Focal adhesion kinase 1 (PTK2) in Gallus gallus [Q00944]

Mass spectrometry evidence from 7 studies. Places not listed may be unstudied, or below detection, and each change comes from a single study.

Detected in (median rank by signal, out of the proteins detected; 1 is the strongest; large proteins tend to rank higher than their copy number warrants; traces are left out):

- bursa of Fabricius (Gallus gallus with Reticuloendotheliosis virus) | rank 1300 of 5600 (1 study)
- embryonic fibroblasts | rank 860 of 2300 (1 study)
- midbrain | rank 1600 of 5800 (1 study)
- chondrogenic micromass culture | rank 1900 of 5900 (1 study)
- brain | rank 2100 of 6300 (1 study)
- DT40 cells | rank 3000 of 6100 (1 study)
- liver | rank 3400 of 5300 (1 study)